Title: Mdm2, E3 ubiquitin-protein ligase Mdm2, Mus musculus [P23804]

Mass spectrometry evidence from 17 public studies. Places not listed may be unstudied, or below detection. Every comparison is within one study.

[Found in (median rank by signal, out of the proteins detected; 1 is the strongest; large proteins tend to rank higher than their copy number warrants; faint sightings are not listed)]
- embryonic fibroblasts | rank 5600 of 9000 (1 study)

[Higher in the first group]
- primary CD4+ T cells from mice transduced with an empty vector | CD3/CD28 activation for 24 h vs non-stimulated, empty vector | 7.4-fold (n=4)
- primary CD4+ T cells from mice transduced with an empty vector | CD3/CD28 activation for 48 h vs non-stimulated, empty vector | 13-fold (n=4)
- CD8+ T cells from wild-type mice | CD3/CD28 stimulation for 48 h vs not stimulated, Foxk1 knockout | quantified only in KO 48 h (n=4)
- mouse embryonic fibroblasts and early iPSC colonies during reprogramming with Yamanaka factors | CYLD-deficient vs wild-type, day 3 of reprogramming | 1.7-fold (n=3)
- mouse embryonic fibroblasts and early iPSC colonies during reprogramming with Yamanaka factors | CYLD-deficient vs wild-type, day 4 of reprogramming | 1.8-fold (n=3)
- primary hepatocytes isolated from mouse liver, cultured | Lrrc58 siRNA A vs scramble siRNA | 2-fold (n=5)
- primary hepatocytes isolated from mouse liver, cultured | Lrrc58 siRNA B vs scramble siRNA | 1.3-fold (n=5)
- immortalized adult-derived mouse microglial (IMG) cells | LPS (24 h) vs untreated, in wild type cells | 2.8-fold (n=3)
- immortalized adult-derived mouse microglial (IMG) cells | LPS (24 h) vs untreated, in Kdm5b knockout cells | 2.6-fold (n=3)
- RAW264.7-Dox-Cas9 mouse macrophage cells with Cas9 induced by doxycycline | Psmb7 knockout vs ROSA control knockout, both stimulated with LPS | 3.3-fold (n=3)

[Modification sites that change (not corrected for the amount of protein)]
- S114 phosphorylation (UID38139): mouse IB10 embryonic stem cells | 1 Gy X-rays vs unirradiated, 4 h after irradiation | 2.7-fold higher (n=6)
- S134 phosphorylation (UID38140): mouse IB10 embryonic stem cells | 1 Gy X-rays vs unirradiated, 4 h after irradiation | 2.5-fold higher (n=6)
- S161 phosphorylation (P23804): 3T3-L1 adipocytes differentiated in culture from fibroblasts | BCNU and auranofin (2 h) vs untreated, both without insulin | 3.3-fold higher (n=4)
- S161 phosphorylation (P23804): 3T3-L1 adipocytes differentiated in culture from fibroblasts | BCNU and auranofin (2 h) vs untreated, both stimulated with insulin | 1.8-fold higher (n=4)
- S161 phosphorylation (P23804): 3T3-L1 adipocytes differentiated in culture from fibroblasts | insulin stimulation vs no insulin, both untreated | 2.1-fold higher (n=4)
- S161 phosphorylation (P23804): mouse 3T3-L1 adipocytes differentiated in culture | insulin (100 nM, 10 min) vs no insulin, in dexamethasone-treated cells | 1.7-fold higher (n=4)
- S161 phosphorylation (P23804): mouse embryonic stem cells grown in SILAC medium | etoposide (0.5 µM, 4 h) vs untreated | 6.6-fold higher (n=2)
- S161 phosphorylation (P23804): mouse NMuMG mammary epithelial cells stably expressing the indicated construct | Fgfr2 lacking exon 18 overexpression vs GFP | 2.7-fold higher (n=4)
- S161 phosphorylation (P23804): mouse NMuMG mammary epithelial cells stably expressing the indicated construct | Fgfr2 lacking exon 18 vs full-length Fgfr2 | 2.9-fold higher (n=4)
- S161 phosphorylation (P23804): mouse NMuMG mammary epithelial cells stably expressing the indicated construct | Fgfr2 lacking exon 18 fused to Bicc1 vs full-length Fgfr2 fused to Bicc1 | 2.1-fold higher (n=3)
- S161 and/or T169 phosphorylation (P23804): quiescent primary lung fibroblasts from mice, grown to confluence in culture | 32 °C vs 37 °C, both in 350 mOsm/l medium | 2.5-fold lower (n=2)
- S163 phosphorylation (P23804): 3T3-L1 adipocytes differentiated in culture from fibroblasts | BCNU and auranofin (2 h) vs untreated, both without insulin | 2.3-fold higher (n=4)
- S163 phosphorylation (P23804): 3T3-L1 adipocytes differentiated in culture from fibroblasts | insulin stimulation vs no insulin, both untreated | 4.1-fold higher (n=4)
- S163 phosphorylation (P23804): mouse 3T3-L1 adipocytes differentiated in culture | insulin (100 nM, 10 min) vs no insulin, in control cells | 4.8-fold higher (n=6)
- S163 phosphorylation (P23804): mouse 3T3-L1 adipocytes differentiated in culture | insulin (100 nM, 10 min) vs no insulin, in chronic insulin-treated cells | 2.7-fold higher (n=4)
- S163 phosphorylation (P23804): mouse 3T3-L1 adipocytes differentiated in culture | insulin (100 nM, 10 min) vs no insulin, in dexamethasone-treated cells | 3.8-fold higher (n=4)
- S163 phosphorylation (P23804): mouse 3T3-L1 adipocytes differentiated in culture | insulin (100 nM, 10 min) vs no insulin, in TNF-treated cells | 3.8-fold higher (n=4); this study has 2 more such comparisons
- S163 phosphorylation (P23804): ULK1/ULK2 double knockout mouse embryonic fibroblasts | HBSS starvation (1 h) vs fed DMEM, in ULK1-re-expressing cells | 3.1-fold lower (n=5)
- S163 phosphorylation (P23804): mouse embryonic stem cells (E14TG2a) differentiated towards epiblast-like cells | 30 min of epiblast-like cell induction vs untreated | quantified only in 30 min (n=4)
- S163 phosphorylation (P23804): mouse embryonic stem cells (E14TG2a) differentiated towards epiblast-like cells | 6 h of epiblast-like cell induction vs untreated | quantified only in 6 h (n=4)
- S163 phosphorylation (P23804): mouse embryonic stem cells grown in SILAC medium | etoposide (0.5 µM, 4 h) vs untreated | 8.8-fold higher (n=2)
- S163 phosphorylation (P23804): mouse mammary tumour cells with a conditional p38a (Mapk14) allele, SILAC-labelled cultures, phosphopeptide-enriched | p38a deletion (4-hydroxytamoxifen) vs ethanol vehicle | 2.1-fold higher (n=7)
- S163 phosphorylation (P23804): mouse NMuMG mammary epithelial cells stably expressing the indicated construct | Fgfr2 lacking exon 18 vs full-length Fgfr2 | 2.5-fold higher (n=4)
- S183 phosphorylation (P23804): 3T3-L1 adipocytes differentiated in culture from fibroblasts | BCNU and auranofin (2 h) vs untreated, both without insulin | 2.5-fold higher (n=4)
- S183 phosphorylation (P23804): 3T3-L1 adipocytes differentiated in culture from fibroblasts | BCNU and auranofin (2 h) vs untreated, both stimulated with insulin | 1.5-fold higher (n=4)
- S183 phosphorylation (P23804): 3T3-L1 adipocytes differentiated in culture from fibroblasts | insulin stimulation vs no insulin, both untreated | 1.9-fold higher (n=4)
- S183 phosphorylation (P23804): mouse 3T3-L1 adipocytes differentiated in culture | LY2090314 (100 nM, 20 min) vs DMSO | 1.6-fold higher (n=4)
- S183 phosphorylation (P23804): mouse 3T3-L1 adipocytes differentiated in culture | insulin (100 nM, 10 min) vs no insulin, in control cells | 2.2-fold higher (n=6)
- S183 phosphorylation (P23804): ULK1/ULK2 double knockout mouse embryonic fibroblasts | HBSS starvation (1 h) vs fed DMEM, in ULK1-re-expressing cells | 2.7-fold lower (n=5)
- S183 phosphorylation (P23804): mouse embryonic stem cells grown in SILAC medium | etoposide (0.5 µM, 4 h) vs untreated | 7.5-fold higher (n=2)
- S183 phosphorylation (P23804): mouse NMuMG mammary epithelial cells stably expressing the indicated construct | Fgfr2 lacking exon 18 vs full-length Fgfr2 | 1.9-fold higher (n=4)
- S185 phosphorylation (P23804): mouse 3T3-L1 adipocytes differentiated in culture | insulin (100 nM, 10 min) vs no insulin, in control cells | 1.8-fold higher (n=6)
- S185 phosphorylation (P23804): mouse Ba/F3 pro-B cells expressing JAK2 V617F | MEK inhibitor vs DMSO | quantified only in DMSO (n=4)
- S185 phosphorylation (P23804): mouse embryonic stem cells grown in SILAC medium | etoposide (0.5 µM, 4 h) vs untreated | 8.2-fold higher (n=2)